# rab35b, RAB35, member RAS oncogene family b, Danio rerio

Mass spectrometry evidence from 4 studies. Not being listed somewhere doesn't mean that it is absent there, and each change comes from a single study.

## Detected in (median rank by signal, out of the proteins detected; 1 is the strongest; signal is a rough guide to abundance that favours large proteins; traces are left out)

• sperm; #560 of 4700 (1 study)
• atrium; #1900 of 5300 (1 study)
• ventricle; #2700 of 5000 (1 study)
• larval trunk; #3100 of 5700 (1 study)
• larva; #3400 of 6000 (1 study)